Title: Baseline plasma proteins in human acute decompensation of cirrhosis: 30-day non-survivors versus survivors

Patients with acute decompensation of cirrhosis, with or without acute-on-chronic liver failure, gave a blood sample at admission and were then grouped by whether they died within 30 days. Plasma was depleted of its most abundant proteins and analysed by label-free mass spectrometry. The comparison asks which circulating proteins at baseline differ between patients who later died and those who survived.

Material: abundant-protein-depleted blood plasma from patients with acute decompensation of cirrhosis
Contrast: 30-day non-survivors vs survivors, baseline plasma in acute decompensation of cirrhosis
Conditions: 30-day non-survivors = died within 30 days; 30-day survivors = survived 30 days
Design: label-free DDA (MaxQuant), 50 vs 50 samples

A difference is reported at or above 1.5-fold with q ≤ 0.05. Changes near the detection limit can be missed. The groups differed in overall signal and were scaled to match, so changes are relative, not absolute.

Of 433 proteins compared, 8 were higher and 6 lower in “30-day non-survivors” than in “30-day survivors”.

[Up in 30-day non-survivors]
gene,fold,replicates_agreeing
SAA2,3.9-fold,37/49
SAA1,3.8-fold,35/49
AMY1A/AMY1C/AMY1B/…,3.4-fold,18/19
LMAN2,2.2-fold,26/31
AZGP1,2-fold,37/49
CALR,1.9-fold,42/49
LRG1,1.6-fold,43/50
TNC,1.6-fold,38/50

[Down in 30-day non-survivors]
symbol,fold,replicates_agreeing
H4C1,2.8-fold,26/29
APOA1,2.5-fold,37/50
GPLD1,2.3-fold,36/50
ADAMTS13,2.2-fold,24/28
SERPINA4,1.9-fold,38/50
PGLYRP2,1.8-fold,38/50

Serum amyloid A-1 and A-2 and leucine-rich alpha-2-glycoprotein, all acute-phase proteins, are higher in patients who died, which fits stronger systemic inflammation. Several liver-secreted proteins, including kallistatin, apolipoprotein A-I, GPLD1 and PGLYRP2, are lower, in keeping with poorer liver synthetic function, and lower ADAMTS13 is in line with coagulation disturbance. Apolipoprotein A-I is one of the proteins targeted by the depletion column, so its measured level reflects the residual amount after depletion.